Tenm4 (Teneurin-4), Mus musculus

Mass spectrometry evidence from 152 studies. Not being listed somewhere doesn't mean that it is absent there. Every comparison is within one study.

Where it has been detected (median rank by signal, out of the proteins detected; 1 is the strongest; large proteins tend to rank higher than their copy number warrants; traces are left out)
* cortical GFP-negative cells — #150 of 4700 (1 study)
* quadriceps muscle — #250 of 4000 (1 study)
* ML-1 cells — #660 of 7000 (1 study)
* cultured hippocampal neurons — #820 of 4400 (1 study)
* ovary — #1100 of 6900 (2 studies, 700 to 1500)
* thalamus — #1300 of 8800 (1 study)
* anterior presomitic mesoderm — #1200 of 7500 (1 study)
* somites — #1300 of 7500 (1 study)
* posterior presomitic mesoderm — #1300 of 7400 (1 study)
* full-grown oocytes — #1100 of 3800 (2 studies, 910 to 1200)
* NIH-3T3 cells — #1600 of 6200 (2 studies, 1200 to 2000)
* prefrontal cortex — #1600 of 5600 (4 studies, 1300 to 1900)
* cerebral cortex — #1800 of 6300 (11 studies, middle half 1200 to 2800)
* oocytes — #1400 of 3600 (4 studies, 910 to 2000)
* neocortex — #1700 of 5100 (1 study)
* gonadal adipose tissue — #2000 of 6400 (1 study)
* embryo head — #2200 of 7400 (1 study)
* hippocampal neurons — #2300 of 7300 (2 studies, 1900 to 2700)
* embryonic cerebral cortex — #2100 of 6200 (2 studies, 1700 to 2600)
* brain — #2200 of 6000 (29 studies, middle half 1200 to 2800)
* hippocampus — #2000 of 4800 (27 studies, middle half 1500 to 2500)
* frontal cortex — #2100 of 5400 (2 studies, 1600 to 2700)
* olfactory bulb — #2200 of 5200 (2 studies, 1700 to 2700)
* subcutaneous adipose tissue — #2400 of 6200 (2 studies, 2300 to 2500)
* visceral adipose tissue — #2600 of 6400 (2 studies, 2500 to 2600)
* striatum — #2600 of 6100 (6 studies, 490 to 3300)
* MIN6 cells — #3100 of 8300 (1 study)
* cortical neurons — #2800 of 6500 (4 studies, 1200 to 4600)
* epididymal white adipose tissue — #2600 of 5500 (4 studies, 1700 to 2900)
* primary neurons — #3400 of 9200 (1 study)
* mixed forebrain culture — #2000 of 3300 (1 study)
* corpus callosum — #2600 of 5100 (2 studies, 2200 to 3000)
* subcutaneous white adipose tissue — #3100 of 7100 (2 studies, 2300 to 4000)
* hypothalamus — #3000 of 6300 (5 studies, 2500 to 3500)
* nucleus pulposus — #2500 of 4300 (1 study)
* retina — #3300 of 6700 (4 studies, 2900 to 4200)
* spinal cord — #3100 of 5300 (2 studies, 1700 to 4500)
* cortico-hippocampal neurons — #2600 of 3800 (1 study)
* brown adipose tissue — #3500 of 6300 (2 studies, 2100 to 4900)
* gonadal white adipocytes — #4000 of 7600 (1 study)
* late 2-cell embryo — #3400 of 5200 (2 studies, 3200 to 3500)
* head — #3600 of 5800 (1 study)
* MII oocytes — #3500 of 5200 (2 studies, 3400 to 3500)
* kidney — #4000 of 6800 (3 studies, 3200 to 4300)
* adipose tissue — #3900 of 6500 (1 study)
* nucleus accumbens — #3500 of 5400 (1 study)
* cerebellum — #4400 of 6800 (2 studies, 4300 to 4500)
* spleen — #4400 of 6600 (1 study)

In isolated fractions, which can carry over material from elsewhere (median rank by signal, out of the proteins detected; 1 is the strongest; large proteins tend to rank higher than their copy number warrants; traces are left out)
* brain, membranes — #240 of 4300 (2 studies, 200 to 280)
* embryonic stem cells, cell surface — #120 of 1000 (1 study)
* MC3T3-E1 cells, matrix vesicles — #160 of 1600 (1 study)
* cerebral cortex, synaptoneurosomes — #400 of 8600 (1 study)
* striatum, synaptic membranes — #280 of 3000 (1 study)
* cerebellum, synaptic membranes — #310 of 3000 (1 study)
* forebrain, integral membranes — #340 of 1900 (1 study)
* hippocampus, synaptic membranes — #420 of 2900 (1 study)
* prefrontal cortex, synaptic membranes — #440 of 3100 (1 study)
* SCLC cells, extracellular vesicles — #550 of 2300 (1 study)
* hippocampus, FACS-sorted mossy fiber synaptosomes — #690 of 2400 (1 study)
* brain, extracellular vesicles — #890 of 3700 (1 study)
* cerebral cortex, synaptosomes — #1100 of 4800 (1 study)
* MH-S cells, extracellular vesicles — #1200 of 4300 (1 study)
* hippocampus, synaptosomes — #1600 of 6400 (2 studies, 1000 to 2300)
* striatum, synaptosomes — #2000 of 7800 (1 study)

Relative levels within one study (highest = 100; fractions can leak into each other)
* brain 100, kidney 19, liver 17
* brain 100, liver 30, kidney 28
* gonadal adipose tissue 100, brain 79, subcutaneous white adipose tissue 76, spleen 30, down to stomach 22
* fractions of neural stem cells: nucleus 100, whole 65, cytosol 41
* hippocampus 100, olfactory bulb 96, frontal cortex 95, septum 77, down to cerebellum 29
* fractions of 4T1 cells: small extracellular vesicles 100, motile vesicles 44, 2800 g pellet 26, large extracellular vesicles 21, down to blebbisomes 13

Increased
* day 3 vs day 0 of reprogramming, wild-type, in mouse embryonic fibroblasts and early iPSC colonies during reprogramming with Yamanaka factors: quantified only in WT day 3 (n=3)
* day 3 vs day 0 of reprogramming, CYLD-deficient, in mouse embryonic fibroblasts and early iPSC colonies during reprogramming with Yamanaka factors: quantified only in KO day 3 (n=3)
* 120 h vs 0 h, in mouse embryonic stem cell-derived gastruloids: quantified only in 120 h (n=3)
* 96 h vs 0 h, in mouse embryonic stem cell-derived gastruloids: quantified only in 96 h (n=3)
* liver-specific Lonp1 knockout vs wild type, in liver of mice: quantified only in Lonp1 knockout (n=3)
* Erk1 R84H vs wild-type Erk1, day 3, in NIH3T3 mouse fibroblast stable clones expressing human Erk1: 1.8-fold (n=3)

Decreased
* blastocyst vs full-grown oocyte, in blastocysts from C57BL/6J female x PWK/PhJ male mice, cultured in vitro from 8-cell embryos vs full-grown oocytes of C57BL/6J female mice: quantified only in Full-grown oocyte (n=2)
* high-fat diet vs normal chow diet, in interscapular brown adipose tissue of mice: 1.4-fold (n=4)
* DSS colitis day 10 vs healthy, in decellularized extracellular matrix of colon from mice: 9.6-fold (n=5)
* DSS colitis day 38 vs healthy, in decellularized extracellular matrix of colon from mice: 18-fold (n=5)
* DSS colitis day 80 vs healthy, in decellularized extracellular matrix of colon from mice: 36-fold (n=5)
* XO vs XX wild type, in female 1.8 XX mouse embryonic stem cells: 1.6-fold (n=6)
* medium from Atg7 knockout adipocytes vs medium from wild type adipocytes, both on high-fat diet, in medium conditioned for 24 h by gonadal white adipose tissue adipocytes from high-fat-diet-fed mice: 3.4-fold (n=4)
* day 21 vs day 7 of osteogenic differentiation, in matrix vesicles isolated from extracellular matrix of MC3T3-E1 mouse osteoblast cultures: 2.2-fold (n=3)
* 4F mini-oocytes (day 21) vs in vivo fully grown oocytes, in oocyte-like cells (mini-oocytes) induced in culture from mouse embryonic stem cells vs fully grown oocytes collected from ovaries of mice: quantified only in In vivo oocytes (n=3)
* 8F mini-oocytes (day 21) vs in vivo fully grown oocytes, in oocyte-like cells (mini-oocytes) induced in culture from mouse embryonic stem cells vs fully grown oocytes collected from ovaries of mice: quantified only in In vivo oocytes (n=3)
* imiquimod with vehicle gel vs vehicle gel only, in back skin of adult mice: 1.5-fold (n=6)
* cold (5 °C) vs thermoneutral (30 °C), 3 weeks, in subcutaneous white adipose tissue of male C57BL/6J mice: 1.5-fold (n=5)

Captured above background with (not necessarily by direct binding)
* PSD-targeted TurboID vs no TurboID, in streptavidin pull-downs from somatosensory cortex of Tlx3-Cre mice (layer 5 IT neurons): 2.2-fold (n=2)

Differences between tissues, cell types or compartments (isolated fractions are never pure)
* MoVes vs small EVs, in extracellular vesicles from mouse 4T1 breast cancer cells: 2-fold lower (n=3)
* cerebellum vs frontal cortex, in Mus musculus: 3.3-fold lower (n=8)
* GFP-positive interneurons vs GFP-negative cells, both sham, in Mus musculus: 3.8-fold lower (n=6)
* kidney vs brain, in Mus musculus: 5.4-fold lower (n=2)
* kidney vs brain, in Mus musculus: 3.6-fold lower (n=2)
* liver vs brain, in Mus musculus: 5.9-fold lower (n=2)
* liver vs brain, in Mus musculus: 3.4-fold lower (n=2)
* nucleus vs cytosol, in mouse neural stem cells: 2.3-fold higher (n=4)

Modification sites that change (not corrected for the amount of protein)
* S196 phosphorylation (Q3UHK6): dexamethasone vs untreated, both insulin-stimulated, in mouse 3T3-L1 adipocytes differentiated in culture: 4.4-fold lower (n=4)
* S196 phosphorylation (Q3UHK6): TNF vs untreated, both insulin-stimulated, in mouse 3T3-L1 adipocytes differentiated in culture: 1.6-fold higher (n=4)
* S196 phosphorylation (Q3UHK6): dexamethasone vs untreated, both unstimulated, in mouse 3T3-L1 adipocytes differentiated in culture: 4.7-fold lower (n=4)
* S199 phosphorylation (Q3UHK6): chronic insulin vs untreated, both insulin-stimulated, in mouse 3T3-L1 adipocytes differentiated in culture: 2-fold lower (n=4)
* S199 phosphorylation (Q3UHK6): dexamethasone vs untreated, both insulin-stimulated, in mouse 3T3-L1 adipocytes differentiated in culture: 6.8-fold lower (n=4)
* S199 phosphorylation (Q3UHK6): dexamethasone vs untreated, both unstimulated, in mouse 3T3-L1 adipocytes differentiated in culture: 7.4-fold lower (n=4)
* S25 phosphorylation (Q3UHK6): 4OHT induction of cRAF-ErT2 (2 h) vs non-induced, both with DMSO, in Erk1-knockout, Erk2-null mouse embryonic stem cells expressing analogue-sensitive Erk2 Q103A and inducible cRAF-ErT2: 2-fold lower (n=3)
* S29 phosphorylation (Q3UHK6): 4OHT induction of cRAF-ErT2 (2 h) vs non-induced, both with DMSO, in Erk1-knockout, Erk2-null mouse embryonic stem cells expressing analogue-sensitive Erk2 Q103A and inducible cRAF-ErT2: 2-fold lower (n=3)
* S29 phosphorylation (Q3UHK6): high KCl (56 mM, 5 min) vs low KCl (5.6 mM, 5 min), in cultured hippocampal neurons from mouse embryos (DIV21): 2.6-fold higher (n=4)
* T178 phosphorylation (Q3UHK6): dexamethasone vs untreated, both insulin-stimulated, in mouse 3T3-L1 adipocytes differentiated in culture: 12-fold lower (n=4)
* T178 phosphorylation (Q3UHK6): dexamethasone vs untreated, both unstimulated, in mouse 3T3-L1 adipocytes differentiated in culture: 3.7-fold lower (n=4)
* T188 phosphorylation (Q3UHK6): dexamethasone vs untreated, both insulin-stimulated, in mouse 3T3-L1 adipocytes differentiated in culture: 12-fold lower (n=4)
* T322 phosphorylation (Q3UHK6): TrkC D240A;D242A knock-in vs wild type, in hippocampus of 4-week-old mice: 1.3-fold higher (n=4)
* T89 phosphorylation (Q3UHK6): dexamethasone vs untreated, both insulin-stimulated, in mouse 3T3-L1 adipocytes differentiated in culture: 2.7-fold lower (n=4)
* T89 phosphorylation (Q3UHK6): TrkC D240A;D242A knock-in vs wild type, in cortex of 4-6 week-old mice: 1.7-fold lower (n=4)